## A0A3Q7IKX3, asparagine--tRNA ligase in Solanum lycopersicum

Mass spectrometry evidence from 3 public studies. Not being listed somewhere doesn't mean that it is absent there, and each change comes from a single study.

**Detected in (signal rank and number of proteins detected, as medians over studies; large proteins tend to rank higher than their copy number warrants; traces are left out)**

  leaf — rank 180 of 2100 (1 study)
  stamen — rank 270 of 2100 (1 study)

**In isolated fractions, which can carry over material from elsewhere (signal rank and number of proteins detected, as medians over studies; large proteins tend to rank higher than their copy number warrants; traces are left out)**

  phloem exudate — rank 380 of 1900 (1 study)